Title: Mycolicibacterium smegmatis Virulence factor Mce family protein, putative (MSMEG_0136)

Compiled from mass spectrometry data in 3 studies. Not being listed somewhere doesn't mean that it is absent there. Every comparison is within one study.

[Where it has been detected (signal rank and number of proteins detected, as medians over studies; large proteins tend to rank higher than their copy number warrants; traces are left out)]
- cultured cells | #1400 of 3600 (1 study)

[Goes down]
- heat shock 45 °C for 3 h vs 37 °C, wild type, in Mycolicibacterium smegmatis MC2 155 cultures grown in 7H9 medium: 2.8× (n=3)

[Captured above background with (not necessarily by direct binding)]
- HA-Mce4A pull-down vs HA control, in anti-HA immunoprecipitates from Mycolicibacterium smegmatis mc2155 cultures: 6.5× (n=2)